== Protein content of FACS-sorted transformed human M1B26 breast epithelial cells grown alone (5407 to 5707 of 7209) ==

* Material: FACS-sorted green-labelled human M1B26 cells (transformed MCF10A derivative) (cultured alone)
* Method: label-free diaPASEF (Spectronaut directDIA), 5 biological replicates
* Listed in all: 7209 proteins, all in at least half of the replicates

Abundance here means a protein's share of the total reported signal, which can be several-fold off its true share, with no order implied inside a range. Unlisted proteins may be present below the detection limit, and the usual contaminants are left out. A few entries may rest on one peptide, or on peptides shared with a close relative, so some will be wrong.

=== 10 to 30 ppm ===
* ABCC2
* ACTMAP
* ACTR8
* ACYP2
* ADCY3
* ADGRL2
* AFAP1L1
* AIF1L
* AREG
* ARHGAP5
* ARHGEF10
* ARHGEF4
* ARIH2
* ARL14EP
* ARL15
* AURKB
* BIRC2
* BLOC1S4
* BMP2K
* BORCS6
* BRMS1L
* BTBD2
* C3orf38
* CABIN1
* CCDC117
* CCNB2
* CD99
* CDC45
* CDK17
* CDK5RAP1
* CHST14
* CIT
* CLIP2
* CMSS1
* CNEP1R1
* COBLL1
* COMMD6
* COX5A
* CPEB4
* CPTP
* CRTC1
* CRTC2
* CTPS2
* CTU2
* CYFIP2
* CYP1B1
* D2HGDH
* DAB2IP
* DENND3
* DENND4A
* DGKH
* DMD
* DNASE1L1
* DYNLT3
* E2F4
* EAPP
* EPN3
* FAM133B
* FAM83D
* FBXL20
* FKBP14
* FKBP7
* FKBPL
* FMNL1
* FNBP1
* FOXJ3
* FYTTD1
* GABPB1
* GBP2
* GCC1
* GGA2
* GLS2
* GOLGA1
* GPBP1
* GPC4
* HEATR6
* HIRIP3
* HLA-B
* HOOK2
* IFT74
* IRS2
* JMY
* KANK2
* KCTD5
* KDF1
* KIAA0319L
* KIAA0930
* KIFAP3
* LIG4
* LIMK2
* LIPE
* LLGL1
* LMBRD1
* MAP3K21
* MAPK8
* MAPT
* MCRS1
* MGMT
* MICALL2
* MKLN1
* MOCS2
* MSL1
* MT-ND3
* MTERF1
* MTM1
* NCS1
* NEMP1
* NFAT5
* NHSL1
* NIPAL3
* NKIRAS2
* NRBF2
* NRP2
* NRXN2
* NUF2
* OSBP2
* PANX1
* PARP16
* PAXIP1
* PDRG1
* PEA15
* PHC3
* PHKG2
* PIP4P1
* PLBD2
* PM20D1
* PMS1
* POLR2M
* PPP1R21
* PPP6R2
* PSENEN
* PTPMT1
* RABAC1
* RASA2
* RBPJ
* REPIN1
* RFK
* RHBDF2
* RIOK3
* RIPOR1
* RNASET2
* RPP25L
* RSAD1
* RTF2
* SAMSN1
* SCAP
* SEC61A2
* SERPINE1
* SIAE
* SLC18B1
* SLC39A11
* SLC39A6
* SMAP
* SMCR8
* SMG7
* SOS1
* SSR3
* STXBP1
* TAF2
* TCF20
* TGFBR2
* THBS1
* TIAM1
* TLR3
* TM2D3
* TMEM102
* TMEM231
* TOR4A
* TRIM13
* TRIM24
* TRIM3
* TYMS
* UAP1L1
* UBQLN2
* UPF3B
* USP3
* WRAP53
* ZBTB11
* ZCCHC3
* ZDHHC17
* ZDHHC5
* ZFYVE1
* ZFYVE21
* ZNF579
* ZNF644
* ZNF768
* ZNHIT3

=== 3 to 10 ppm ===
* AKAP10
* ALKBH4
* AP4S1
* ARHGAP32
* ATF2
* ATXN1L
* AURKA
* B3GNT3
* BCAP29
* BNIP2
* BRD7
* BSDC1
* CCDC88C
* CCNA2
* CDCA8
* CENPF
* CENPV
* CHPF2
* CKS1B
* CNPY4
* COBL
* CTH
* CYLD
* DDR1
* DYRK1A
* EIF5A2
* EPHX4
* ERCC1
* ERCC6
* FADD
* FAM32A
* FAM76B
* FAM83G
* FBXL8
* FBXO21
* FLI1
* GAB1
* GALNT6
* GLCE
* GMNN
* GNG5
* HPDL
* IPO13
* KATNB1
* KDM1B
* LMBR1
* MACO1
* MAN2C1
* MAP3K2
* MAP3K6
* MED8
* MEN1
* MICU2
* MTMR10
* MTRES1
* NAV2
* NCKIPSD
* NSD1
* NSD3
* NSUN6
* PARP10
* PCLAF
* PHLDA3
* PIGN
* PIK3R2
* PLEKHF2
* POGK
* POP4
* PRKAB2
* PRPF40B
* Q6ZSR9, Uncharacterized protein FLJ45252
* RALGAPA2
* RNPC3
* RUFY2
* SAMD9
* SAV1
* SERPINA3
* SFRP1
* SGPP2
* SLC15A4
* SLC16A10
* SLC39A1
* SLPI
* SLU7
* SMPDL3B
* SPTY2D1
* SUZ12
* SYNE3
* TAF5L
* TCF12
* TCIRG1
* TEP1
* TGM2
* TIMELESS
* TLE3
* TMEM131
* TRAPPC2/TRAPPC2B
* TRIT1
* TRMT61B
* TSPAN6
* TSPAN9
* UNC119
* VPS26C
* VSNL1
* WDFY2
* WDR47
* XIAP
* YDJC
* ZBED6
* ZC2HC1A
* ZCCHC17
* ZHX1
* ZNF143
* ZNFX1